== Extracellular vesicle proteins of Campylobacter jejuni Bf after thermal and oxidative stress ==

To mimic the conditions of poultry slaughter, the aerotolerant C. jejuni strain Bf was given a thermal shock followed by exposure to air, and vesicles released by the stressed cells were compared with those from unstressed cultures. Vesicles were purified from culture supernatants by filtration, ultracentrifugation and an iodixanol density gradient. Stressed cells become rounded, lose motility and remodel their membranes.

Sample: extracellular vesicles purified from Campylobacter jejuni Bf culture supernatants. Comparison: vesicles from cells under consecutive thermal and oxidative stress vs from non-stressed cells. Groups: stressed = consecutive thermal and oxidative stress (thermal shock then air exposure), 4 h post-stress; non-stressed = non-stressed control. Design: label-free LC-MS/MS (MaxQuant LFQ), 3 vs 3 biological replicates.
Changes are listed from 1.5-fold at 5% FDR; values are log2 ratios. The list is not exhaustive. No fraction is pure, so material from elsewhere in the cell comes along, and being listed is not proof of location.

Of 34 proteins tested, none was higher and 1 lower in “stressed” than in “non-stressed”.

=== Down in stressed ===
A0A6C7KSZ7 (Methyl-accepting chemotaxis protein): -2.2, 2/2 agree.

A methyl-accepting chemotaxis protein, a sensor that guides flagellar swimming, is lower in vesicles from stressed cells, in keeping with the loss of motility seen after stress.